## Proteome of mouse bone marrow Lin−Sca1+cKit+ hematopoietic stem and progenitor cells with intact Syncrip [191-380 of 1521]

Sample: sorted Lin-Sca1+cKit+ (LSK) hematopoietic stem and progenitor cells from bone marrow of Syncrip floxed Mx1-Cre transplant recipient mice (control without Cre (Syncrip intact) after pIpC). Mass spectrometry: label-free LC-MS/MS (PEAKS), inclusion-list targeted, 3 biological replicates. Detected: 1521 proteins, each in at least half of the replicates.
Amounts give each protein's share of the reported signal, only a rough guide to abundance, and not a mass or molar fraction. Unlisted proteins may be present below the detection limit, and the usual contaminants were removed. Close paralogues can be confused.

Small ribosomal subunit protein uS9 (Rps16) [P14131]: 0.094%; Aconitate hydratase, mitochondrial (Aco2) [Q99KI0]: 0.093%; Multifunctional protein CAD (Cad) [B2RQC6]: 0.092%; Histone-binding protein RBBP7 (Rbbp7) [Q60973]: 0.092%; Large ribosomal subunit protein eL13 (Rpl13) [P47963]: 0.092%; 14-3-3 protein gamma (Ywhag) [P61982]: 0.092%; DNA replication licensing factor MCM5 (Mcm5) [P49718]: 0.091%; Histone H1.2 (H1-2) [P15864]: 0.091%; SH3 domain-binding glutamic acid-rich-like protein 3 (Sh3bgrl3) [Q91VW3]: 0.091%; Galectin-1 (Lgals1) [P16045]: 0.091%; Ubiquitin-conjugating enzyme E2 L3 (Ube2l3) [P68037]: 0.091%; T-complex protein 1 subunit alpha (Tcp1) [P11983]: 0.091%; Small ribosomal subunit protein uS7 (Rps5) [P97461]: 0.09%; Large ribosomal subunit protein uL1 (Rpl10a) [P53026]: 0.09%; Matrin-3 (Matr3) [Q8K310]: 0.089%; Histone-binding protein RBBP4 (Rbbp4) [Q60972]: 0.089%; Non-selective voltage-gated ion channel VDAC2 (Vdac2) [Q60930]: 0.089%; Programmed cell death protein 4 (Pdcd4) [Q61823]: 0.089%; Proteasome subunit alpha type-2 (Psma2) [P49722]: 0.087%; Spliceosome RNA helicase Ddx39b (Ddx39b) [Q9Z1N5]: 0.084%; Small ribosomal subunit protein eS25 (Rps25) [P62852]: 0.084%, seen in 2 of 3; Tubulin alpha-4A chain (Tuba4a) [P68368]: 0.082%; Serotransferrin (Tf) [Q921I1]: 0.082%, seen in 2 of 3; Eukaryotic initiation factor 4A-I (Eif4a1) [P60843]: 0.081%.
Adenosine 5'-monophosphoramidase HINT1 (Hint1) [P70349]: 0.081%; RuvB-like 1 (Ruvbl1) [P60122]: 0.08%; Actin-related protein 3 (Actr3) [Q99JY9]: 0.08%; Ran-specific GTPase-activating protein (Ranbp1) [P34022]: 0.08%; ADP/ATP translocase 2 (Slc25a5) [P51881]: 0.079%; High mobility group protein B3 (Hmgb3) [O54879]: 0.079%; Annexin A1 (Anxa1) [P10107]: 0.079%; Small nuclear ribonucleoprotein Sm D1 (Snrpd1) [P62315]: 0.078%; T-complex protein 1 subunit theta (Cct8) [P42932]: 0.077%; Eukaryotic translation initiation factor 4H (Eif4h) [Q9WUK2]: 0.076%; 10 kDa heat shock protein, mitochondrial (Hspe1) [Q64433]: 0.076%; Peptidyl-prolyl cis-trans isomerase B (Ppib) [P24369]: 0.076%; Elongation factor 1-gamma (Eef1g) [Q9D8N0]: 0.075%; Large ribosomal subunit protein uL15 (Rpl27a) [P14115]: 0.075%; Peptidyl-prolyl cis-trans isomerase D (Ppid) [Q9CR16]: 0.075%; Transformer-2 protein homolog beta (Tra2b) [P62996]: 0.075%; Large ribosomal subunit protein eL38 (Rpl38) [Q9JJI8]: 0.075%; D-3-phosphoglycerate dehydrogenase (Phgdh) [Q61753]: 0.075%; U5 small nuclear ribonucleoprotein 200 kDa helicase (Snrnp200) [Q6P4T2]: 0.074%; Adenylate kinase 2, mitochondrial (Ak2) [Q9WTP6]: 0.074%; Succinate dehydrogenase [ubiquinone] flavoprotein subunit, mitochondrial (Sdha) [Q8K2B3]: 0.074%; Large ribosomal subunit protein eL20 (Rpl18a) [P62717]: 0.074%; Small ribosomal subunit protein uS17 (Rps11) [P62281]: 0.073%; Myosin regulatory light chain 12B (Myl12b) [Q3THE2]: 0.073%.
Actin, cytoplasmic 2 (Actg1) [P63260]: 0.072%; Transaldolase (Taldo1) [Q93092]: 0.071%; Large ribosomal subunit protein eL24 (Rpl24) [Q8BP67]: 0.069%; Calmodulin-1 (Calm1) [P0DP26]: 0.069%; Trifunctional enzyme subunit alpha, mitochondrial (Hadha) [Q8BMS1]: 0.069%; Serine/arginine-rich splicing factor 7 (Srsf7) [Q8BL97]: 0.068%; DNA replication licensing factor MCM4 (Mcm4) [P49717]: 0.068%; Small ribosomal subunit protein uS8 (Rps15a) [P62245]: 0.068%; Core histone macro-H2A.1 (Macroh2a1) [Q9QZQ8]: 0.068%; Large ribosomal subunit protein eL21 (Rpl21) [O09167]: 0.068%; Aldo-keto reductase family 1 member B1 (Akr1b1) [P45376]: 0.067%; Small ribosomal subunit protein uS10 (Rps20) [P60867]: 0.067%; Polyadenylate-binding protein 2 (Pabpn1) [Q8CCS6]: 0.067%; 14-3-3 protein beta/alpha (Ywhab) [Q9CQV8]: 0.066%; Myb-binding protein 1A (Mybbp1a) [Q7TPV4]: 0.066%; Actin, cytoplasmic 1 (Actb) [P60710]: 0.066%; Myosin-4 (Myh4) [Q5SX39]: 0.065%; Hsp90 co-chaperone Cdc37 (Cdc37) [Q61081]: 0.065%; Proteasome subunit alpha type-5 (Psma5) [Q9Z2U1]: 0.065%; RNA-binding protein FUS (Fus) [P56959]: 0.065%; ATP-dependent RNA helicase A (Dhx9) [O70133]: 0.065%; Proteasome subunit alpha type-1 (Psma1) [Q9R1P4]: 0.065%; Poly [ADP-ribose] polymerase 1 (Parp1) [P11103]: 0.065%; Small nuclear ribonucleoprotein Sm D2 (Snrpd2) [P62317]: 0.064%.
Glutathione S-transferase P 1 (Gstp1) [P19157]: 0.064%; Large ribosomal subunit protein uL24 (Rpl26) [P61255]: 0.063%; Cytochrome c, somatic (Cycs) [P62897]: 0.063%; Caprin-1 (Caprin1) [Q60865]: 0.063%; Far upstream element-binding protein 2 (Khsrp) [Q3U0V1]: 0.063%; Inorganic pyrophosphatase (Ppa1) [Q9D819]: 0.062%; Valine--tRNA ligase (Vars1) [Q9Z1Q9]: 0.062%; Proteasome subunit alpha type-6 (Psma6) [Q9QUM9]: 0.062%; ATP synthase peripheral stalk subunit d, mitochondrial (Atp5pd) [Q9DCX2]: 0.062%; Small nuclear ribonucleoprotein Sm D3 (Snrpd3) [P62320]: 0.06%; Importin subunit beta-1 (Kpnb1) [P70168]: 0.059%; Tropomyosin alpha-3 chain (Tpm3) [P21107]: 0.059%; Heterogeneous nuclear ribonucleoprotein K (Hnrnpk) [P61979]: 0.059%; RuvB-like 2 (Ruvbl2) [Q9WTM5]: 0.059%; Cytochrome c oxidase subunit 6B1 (Cox6b1) [P56391]: 0.059%; Prohibitin 1 (Phb1) [P67778]: 0.059%; WD repeat-containing protein 1 (Wdr1) [O88342]: 0.058%; DNA replication licensing factor MCM2 (Mcm2) [P97310]: 0.058%; Tyrosine-protein phosphatase non-receptor type 6 (Ptpn6) [P29351]: 0.057%; F-actin-capping protein subunit beta (Capzb) [P47757]: 0.056%; Acidic leucine-rich nuclear phosphoprotein 32 family member B (Anp32b) [Q9EST5]: 0.056%, seen in 2 of 3; Calcyclin-binding protein (Cacybp) [Q9CXW3]: 0.056%; T-complex protein 1 subunit delta (Cct4) [P80315]: 0.056%; DNA replication licensing factor MCM7 (Mcm7) [Q61881]: 0.056%.
ATP-dependent RNA helicase DDX3X (Ddx3x) [Q62167]: 0.056%; Glutathione S-transferase omega-1 (Gsto1) [O09131]: 0.056%; Acyl-CoA-binding protein (Dbi) [P31786]: 0.055%; Small ribosomal subunit protein eS21 (Rps21) [Q9CQR2]: 0.055%; Heterochromatin protein 1-binding protein 3 (Hp1bp3) [Q3TEA8]: 0.055%; Activator of 90 kDa heat shock protein ATPase homolog 1 (Ahsa1) [Q8BK64]: 0.055%; Alcohol dehydrogenase class-3 (Adh5) [P28474]: 0.054%; Moesin (Msn) [P26041]: 0.054%; THO complex subunit 4 (Alyref) [O08583]: 0.054%; Bifunctional glutamate/proline--tRNA ligase (Eprs1) [Q8CGC7]: 0.054%; Chromobox protein homolog 3 (Cbx3) [P23198]: 0.054%; Methionine aminopeptidase 2 (Metap2) [O08663]: 0.053%; H/ACA ribonucleoprotein complex subunit DKC1 (Dkc1) [Q9ESX5]: 0.053%; Inosine-5'-monophosphate dehydrogenase 2 (Impdh2) [P24547]: 0.053%, seen in 2 of 3; Complement component 1 Q subcomponent-binding protein, mitochondrial (C1qbp) [O35658]: 0.053%; DAZ-associated protein 1 (Dazap1) [Q9JII5]: 0.053%; RNA binding motif protein, X-linked-like-1 (Rbmxl1) [Q91VM5]: 0.052%; Hypoxia up-regulated protein 1 (Hyou1) [Q9JKR6]: 0.051%; ELAV-like protein 1 (Elavl1) [P70372]: 0.051%; 6-phosphogluconolactonase (Pgls) [Q9CQ60]: 0.051%; Small ribosomal subunit protein uS4 (Rps9) [Q6ZWN5]: 0.051%, seen in 2 of 3; Hypoxanthine-guanine phosphoribosyltransferase (Hprt1) [P00493]: 0.05%; FACT complex subunit SSRP1 (Ssrp1) [Q08943]: 0.05%; KH domain-containing, RNA-binding, signal transduction-associated protein 1 (Khdrbs1) [Q60749]: 0.049%.
F-actin-capping protein subunit alpha-1 (Capza1) [P47753]: 0.049%; Glutathione S-transferase Mu 1 (Gstm1) [P10649]: 0.049%; Adenylyl cyclase-associated protein 1 (Cap1) [P40124]: 0.048%; Malate dehydrogenase, cytoplasmic (Mdh1) [P14152]: 0.048%; Aspartate--tRNA ligase, cytoplasmic (Dars1) [Q922B2]: 0.048%; Splicing factor U2AF 35 kDa subunit (U2af1) [Q9D883]: 0.048%; Electron transfer flavoprotein subunit alpha, mitochondrial (Etfa) [Q99LC5]: 0.048%; Spectrin alpha chain, non-erythrocytic 1 (Sptan1) [P16546]: 0.048%; Large ribosomal subunit protein eL28 (Rpl28) [P41105]: 0.047%; Neutrophil elastase (Elane) [Q3UP87]: 0.047%; Actin-related protein 2/3 complex subunit 1B (Arpc1b) [Q9WV32]: 0.047%; DnaJ homolog subfamily A member 1 (Dnaja1) [P63037]: 0.047%; DNA (cytosine-5)-methyltransferase 1 (Dnmt1) [P13864]: 0.047%; Glutaredoxin-3 (Glrx3) [Q9CQM9]: 0.046%; Cytochrome c oxidase subunit 6A1, mitochondrial (Cox6a1) [P43024]: 0.046%; Dolichyl-diphosphooligosaccharide--protein glycosyltransferase subunit 1 (Rpn1) [Q91YQ5]: 0.046%; Ribosomal L1 domain-containing protein 1 (Rsl1d1) [Q8BVY0]: 0.046%; Splicing factor U2AF 65 kDa subunit (U2af2) [P26369]: 0.046%; Large ribosomal subunit protein uL13 (Rpl13a) [P19253]: 0.046%; Serine/arginine-rich splicing factor 5 (Srsf5) [O35326]: 0.046%; Protein disulfide-isomerase A4 (Pdia4) [P08003]: 0.045%; Adenosylhomocysteinase (Ahcy) [P50247]: 0.045%; 14-3-3 protein eta (Ywhah) [P68510]: 0.045%; ATP synthase peripheral stalk subunit OSCP, mitochondrial (Atp5po) [Q9DB20]: 0.045%.
Splicing factor 3A subunit 1 (Sf3a1) [Q8K4Z5]: 0.045%; Nuclear mitotic apparatus protein 1 (Numa1) [E9Q7G0]: 0.045%; Proteasome subunit alpha type-4 (Psma4) [Q9R1P0]: 0.044%; Large ribosomal subunit protein eL33 (Rpl35a) [O55142]: 0.044%; Nucleoplasmin-3 (Npm3) [Q9CPP0]: 0.044%; RNA cytosine C(5)-methyltransferase NSUN2 (Nsun2) [Q1HFZ0]: 0.044%; Spermidine synthase (Srm) [Q64674]: 0.044%; Eukaryotic translation initiation factor 2 subunit 1 (Eif2s1) [Q6ZWX6]: 0.044%; Eukaryotic translation initiation factor 3 subunit I (Eif3i) [Q9QZD9]: 0.044%; ATP synthase peripheral stalk subunit F6, mitochondrial (Atp5pf) [P97450]: 0.044%, seen in 2 of 3; ATP-dependent RNA helicase DDX1 (Ddx1) [Q91VR5]: 0.044%; Leucine-rich repeat-containing protein 59 (Lrrc59) [Q922Q8]: 0.043%; RNA-binding protein 8A (Rbm8a) [Q9CWZ3]: 0.043%; Cytochrome b-c1 complex subunit 1, mitochondrial (Uqcrc1) [Q9CZ13]: 0.042%; Splicing factor 3A subunit 3 (Sf3a3) [Q9D554]: 0.042%; Nucleoside diphosphate kinase A (Nme1) [P15532]: 0.042%; Apoptotic chromatin condensation inducer in the nucleus (Acin1) [Q9JIX8]: 0.042%; DNA repair nuclease/redox regulator APEX1 (Apex1) [P28352]: 0.041%; F-actin-capping protein subunit alpha-2 (Capza2) [P47754]: 0.041%; Myotrophin (Mtpn) [P62774]: 0.041%; Beta-2-microglobulin (B2m) [P01887]: 0.041%; PC4 and SFRS1-interacting protein (Psip1) [Q99JF8]: 0.04%; Bifunctional phosphoribosylaminoimidazole carboxylase/phosphoribosylaminoimidazole succinocarboxamide synthetase (Paics) [Q9DCL9]: 0.04%; NHP2-like protein 1 (Snu13) [Q9D0T1]: 0.039%.
Splicing factor 3B subunit 1 (Sf3b1) [Q99NB9]: 0.039%; Protein S100-A11 (S100a11) [P50543]: 0.039%; 26S proteasome regulatory subunit 6A (Psmc3) [O88685]: 0.039%; Cytochrome b-c1 complex subunit 6, mitochondrial (Uqcrh) [P99028]: 0.039%; Dihydrolipoyl dehydrogenase, mitochondrial (Dld) [O08749]: 0.039%; Prohibitin-2 (Phb2) [O35129]: 0.038%; Leucine-rich PPR motif-containing protein, mitochondrial (Lrpprc) [Q6PB66]: 0.038%; Eukaryotic translation initiation factor 1 (Eif1) [P48024]: 0.038%; Probable ATP-dependent RNA helicase DDX17 (Ddx17) [Q501J6]: 0.037%; ATP synthase F(1) complex subunit delta, mitochondrial (Atp5f1d) [Q9D3D9]: 0.037%; Glutamate dehydrogenase 1, mitochondrial (Glud1) [P26443]: 0.037%; Ubiquitin carboxyl-terminal hydrolase 5 (Usp5) [P56399]: 0.037%; Elongation factor Tu, mitochondrial (Tufm) [Q8BFR5]: 0.037%; Y-box-binding protein 1 (Ybx1) [P62960]: 0.036%, seen in 2 of 3; Neutral alpha-glucosidase AB (Ganab) [Q8BHN3]: 0.036%; Peptidyl-prolyl cis-trans isomerase FKBP3 (Fkbp3) [Q62446]: 0.036%; Pre-mRNA-processing-splicing factor 8 (Prpf8) [Q99PV0]: 0.036%; Lysine--tRNA ligase (Kars1) [Q99MN1]: 0.036%; Nucleolar and coiled-body phosphoprotein 1 (Nolc1) [E9Q5C9]: 0.035%; Thioredoxin-like protein 1 (Txnl1) [Q8CDN6]: 0.035%; Delta(14)-sterol reductase LBR (Lbr) [Q3U9G9]: 0.035%; S-formylglutathione hydrolase (Esd) [Q9R0P3]: 0.035%.